# Lipoate-protein ligase LplJ (lplJ), Bacillus subtilis

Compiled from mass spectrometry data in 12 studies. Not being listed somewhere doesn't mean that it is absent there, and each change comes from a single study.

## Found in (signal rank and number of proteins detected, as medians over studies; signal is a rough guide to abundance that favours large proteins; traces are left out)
- spores  no. 280 of 1500 (2 studies, 250 to 310)
- spores and germinating cells  no. 280 of 1500 (1 study)
- pellicle biofilm  no. 520 of 2500 (1 study)
- cultured cells  no. 430 of 1700 (8 studies, middle half 370 to 490)

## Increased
- Bacillus subtilis PY79 wild-type cells; 3% ethanol (60 min) vs untreated: 2× (n=3)
- Bacillus subtilis PY79 cells with clean deletion of rsbRA-rsbS and all other stressosome components; 3% ethanol (60 min) vs untreated, in stressosome deletion strain: 1.8× (n=3)
- Bacillus subtilis PY79 cells with stop codons in rsbRA and rsbS and deletion of other stressosome components; 3% ethanol (60 min) vs untreated, in rsbRA/rsbS stop-codon strain: 1.9× (n=3)